Title: Chromatin lysate proteins of human BLaER1 cells 24 h into transdifferentiation after ML-792 SUMOylation inhibition versus vehicle

BLaER1 leukemic pre-B cells convert into macrophage-like cells when beta-estradiol activates their CEBPA-estrogen receptor fusion in the presence of IL-3 and CSF-1. Cells were pre-treated for 24 h with ML-792, which blocks the SUMO-activating enzyme and thus new SUMOylation, or with DMSO. They were then induced for 24 h. Formaldehyde-crosslinked, sonicated chromatin lysates were digested by protein aggregation capture.

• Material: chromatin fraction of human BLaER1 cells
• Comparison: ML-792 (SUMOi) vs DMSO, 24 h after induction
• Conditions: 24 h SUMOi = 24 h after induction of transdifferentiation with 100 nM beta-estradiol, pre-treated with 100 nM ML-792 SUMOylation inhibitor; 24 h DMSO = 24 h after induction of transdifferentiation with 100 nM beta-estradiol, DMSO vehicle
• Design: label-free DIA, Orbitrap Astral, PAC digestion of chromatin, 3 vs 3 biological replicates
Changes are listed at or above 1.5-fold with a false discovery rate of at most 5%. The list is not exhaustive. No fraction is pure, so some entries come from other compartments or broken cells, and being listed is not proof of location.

Of 4247 proteins compared, 60 were higher and 53 lower in “24 h SUMOi” than in “24 h DMSO”.

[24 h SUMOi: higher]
symbol	protein_id	protein_name	factor	q
LYZ	P61626	Lysozyme C	5.8×	2e-05
MICALL1	Q8N3F8	MICAL-like protein 1	5×	0.04
ANXA1	P04083	Annexin A1	4.8×	6e-06
AHNAK	Q09666	Neuroblast differentiation-associated protein AHNAK	3.9×	0.0004
NDRG1	Q92597	Protein NDRG1	3.9×	0.04
NCAPH2	Q6IBW4	Condensin-2 complex subunit H2	3.9×	0.04
SERPINH1	P50454	Serpin H1	3.6×	1e-05
TNFAIP2	Q03169	Tumor necrosis factor alpha-induced protein 2	3.6×	0.002
COLEC12	Q5KU26	Collectin-12	3.4×	0.03
IKBIP	Q70UQ0	Inhibitor of nuclear factor kappa-B kinase-interacting protein	3.3×	0.0008
HIP1	O00291	Huntingtin-interacting protein 1	3.2×	0.002
OGFRL1	Q5TC84	Opioid growth factor receptor-like protein 1	2.9×	0.009
TOM1	O60784	Target of Myb1 membrane trafficking protein	2.7×	0.01
ACSL1	P33121	Long-chain-fatty-acid--CoA ligase 1	2.4×	0.001
FN1	P02751	Fibronectin	2.4×	0.02
NR3C1	P04150	Glucocorticoid receptor	2.3×	0.005
PPFIBP1	Q86W92	Liprin-beta-1	2.3×	0.005
CTNNBL1	Q8WYA6	Beta-catenin-like protein 1	2.3×	0.007
CTSD	P07339	Cathepsin D	2.3×	0.006
PLIN2	Q99541	Perilipin-2	2.3×	0.0008
EVI2B	P34910	Protein EVI2B	2.3×	0.01
ATP2B1	P20020	Plasma membrane calcium-transporting ATPase 1	2.2×	0.007
HMGCS1	Q01581	Hydroxymethylglutaryl-CoA synthase, cytoplasmic	2.2×	0.0009
APP	P05067	Amyloid-beta precursor protein	2.2×	0.03
BASP1	P80723	Brain acid soluble protein 1	2.2×	0.04
KIF13B	Q9NQT8	Kinesin-like protein KIF13B	2.2×	0.007
PPA1	Q15181	Inorganic pyrophosphatase	2.1×	0.0004
MED8	Q96G25	Mediator of RNA polymerase II transcription subunit 8	2.1×	0.03
ANXA2	P07355	Annexin A2	2×	0.0002
GOLM1	Q8NBJ4	Golgi membrane protein 1	2×	0.01
RPP25L	Q8N5L8	Ribonuclease P protein subunit p25-like protein	2×	0.04
IGF2R	P11717	Cation-independent mannose-6-phosphate receptor	2×	0.002
S100A11	P31949	Protein S100-A11	1.9×	0.03
MAGED2	Q9UNF1	Melanoma-associated antigen D2	1.9×	0.02
NUCB1	Q02818	Nucleobindin-1	1.9×	0.04
ZNF706	Q9Y5V0	Zinc finger protein 706	1.8×	0.03
LGALS3BP	Q08380	Galectin-3-binding protein	1.8×	0.008
MZB1	Q8WU39	Marginal zone B- and B1-cell-specific protein	1.8×	0.04
MPHOSPH10	O00566	U3 small nucleolar ribonucleoprotein protein MPP10	1.8×	0.01
SUMO1	P63165	Small ubiquitin-related modifier 1	1.8×	0.0009
TUBB2A	Q13885	Tubulin beta-2A chain	1.8×	0.03
RAB27A	P51159	Ras-related protein Rab-27A	1.8×	0.02
TOMM20	Q15388	Mitochondrial import receptor subunit TOM20 homolog	1.8×	0.01
HLA-B	P01889	HLA class I histocompatibility antigen, B alpha chain	1.7×	0.01
CKAP4	Q07065	Cytoskeleton-associated protein 4	1.7×	0.001
SH3GLB1	Q9Y371	Endophilin-B1	1.7×	0.008
LTA4H	P09960	Leukotriene A-4 hydrolase	1.7×	0.009
LAIR1	Q6GTX8	Leukocyte-associated immunoglobulin-like receptor 1	1.6×	0.004
HLA-A	P04439	HLA class I histocompatibility antigen, A alpha chain	1.6×	0.04
TMPO	P42166	Lamina-associated polypeptide 2, isoform alpha	1.6×	0.003
DCTPP1	Q9H773	dCTP pyrophosphatase 1	1.6×	0.03
CALU	O43852	Calumenin	1.6×	0.02
MRPS6	P82932	Small ribosomal subunit protein bS6m	1.6×	0.04
P4HB	P07237	Protein disulfide-isomerase	1.6×	0.002
ABRACL	Q9P1F3	Costars family protein ABRACL	1.6×	0.03
VDAC1	P21796	Non-selective voltage-gated ion channel VDAC1	1.6×	0.003
RPS28	P62857	Small ribosomal subunit protein eS28	1.5×	0.01
MCRIP1	C9JLW8	Mapk-regulated corepressor-interacting protein 1	1.5×	0.04
NOP2	P46087	28S rRNA (cytosine(4447)-C(5))-methyltransferase	1.5×	0.03
RRBP1	Q9P2E9	Ribosome-binding protein 1	1.5×	0.02

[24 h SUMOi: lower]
gene	accession	description	factor	q
LAT2	Q9GZY6	Linker for activation of T-cells family member 2	4.5×	0.006
TRAF3IP3	Q9Y228	TRAF3-interacting JNK-activating modulator	3.9×	0.01
PLEK	P08567	Pleckstrin	3.8×	0.0007
TBCC	Q15814	Tubulin-specific chaperone C	3.8×	0.02
IL16	Q14005	Pro-interleukin-16	3.3×	0.01
FYTTD1	Q96QD9	UAP56-interacting factor	3×	0.003
IKZF1	Q13422	DNA-binding protein Ikaros	2.9×	0.002
JUP	P14923	Junction plakoglobin	2.8×	0.03
MPP1	Q00013	55 kDa erythrocyte membrane protein	2.8×	0.005
CTSB	P07858	Cathepsin B	2.8×	0.009
SPI1	P17947	Transcription factor PU.1	2.8×	0.02
ALOX5AP	P20292	Arachidonate 5-lipoxygenase-activating protein	2.6×	0.0002
SQOR	Q9Y6N5	Sulfide:quinone oxidoreductase, mitochondrial	2.5×	0.03
LCP2	Q13094	Lymphocyte cytosolic protein 2	2.5×	0.0006
ARHGEF6	Q15052	Rho guanine nucleotide exchange factor 6	2.5×	0.03
RAP1GAP2	Q684P5	Rap1 GTPase-activating protein 2	2.3×	0.03
IQGAP2	Q13576	Ras GTPase-activating-like protein IQGAP2	2.3×	0.0004
MEF2C	Q06413	Myocyte-specific enhancer factor 2C	2.2×	0.03
PLCG2	P16885	1-phosphatidylinositol 4,5-bisphosphate phosphodiesterase gamma-2	2.2×	0.002
ARRB2	P32121	Beta-arrestin-2	2.1×	0.0009
PTDSS1	P48651	Phosphatidylserine synthase 1	2.1×	0.03
ITGB2	P05107	Integrin beta-2	2.1×	0.0005
FLI1	Q01543	Friend leukemia integration 1 transcription factor	2.1×	0.02
SHOC2	Q9UQ13	Leucine-rich repeat protein SHOC-2	1.9×	0.01
GRK2	P25098	Beta-adrenergic receptor kinase 1	1.9×	0.002
CD38	P28907	ADP-ribosyl cyclase/cyclic ADP-ribose hydrolase 1	1.9×	0.04
MYO1F	O00160	Unconventional myosin-If	1.9×	0.01
PLEC	Q15149	Plectin	1.9×	0.03
INPP5D	Q92835	Phosphatidylinositol 3,4,5-trisphosphate 5-phosphatase 1	1.8×	0.02
PRKACA	P17612	cAMP-dependent protein kinase catalytic subunit alpha	1.8×	0.01
RBM38	Q9H0Z9	RNA-binding protein 38	1.8×	0.001
ZYX	Q15942	Zyxin	1.8×	0.003
ASF1B	Q9NVP2	Histone chaperone ASF1B	1.8×	0.02
DOK3	Q7L591	Docking protein 3	1.8×	0.02
NCF1	P14598	Neutrophil cytosol factor 1	1.8×	0.002
PLS3	P13797	Plastin-3	1.8×	0.0007
PSAP	P07602	Prosaposin	1.7×	0.008
PRKCD	Q05655	Protein kinase C delta type	1.7×	0.02
ETHE1	O95571	Persulfide dioxygenase ETHE1, mitochondrial	1.7×	0.04
ASS1	P00966	Argininosuccinate synthase	1.7×	0.03
RPS6KA1	Q15418	Ribosomal protein S6 kinase alpha-1	1.7×	0.01
LANCL1	O43813	Glutathione S-transferase LANCL1	1.6×	0.02
RCSD1	Q6JBY9	CapZ-interacting protein	1.6×	0.01
CDK1	P06493	Cyclin-dependent kinase 1	1.6×	0.003
RPL24	P83731	Large ribosomal subunit protein eL24	1.6×	0.02
CSNK1A1	P48729	Casein kinase I isoform alpha	1.6×	0.04
KIF11	P52732	Kinesin-like protein KIF11	1.6×	0.02
RPL32	P62910	Large ribosomal subunit protein eL32	1.6×	0.03
CD9	P21926	CD9 antigen	1.6×	0.04
CORO1A	P31146	Coronin-1A	1.6×	0.003
LSM3	P62310	U6 snRNA-associated Sm-like protein LSm3	1.5×	0.02
SEPTIN9	Q9UHD8	Septin-9	1.5×	0.005
DNMT1	P26358	DNA (cytosine-5)-methyltransferase 1	1.5×	0.02

Under SUMOylation inhibition, lysozyme, annexins A1 and A2, cathepsin D and lipid-handling proteins (PLIN2, ACSL1, HMGCS1) are higher. The B-lineage regulators IKZF1 and MEF2C are lower. Some myeloid proteins, such as PU.1 (SPI1), ITGB2, pleckstrin and cathepsin B, are also lower, so the inhibitor reshapes rather than uniformly accelerates the conversion.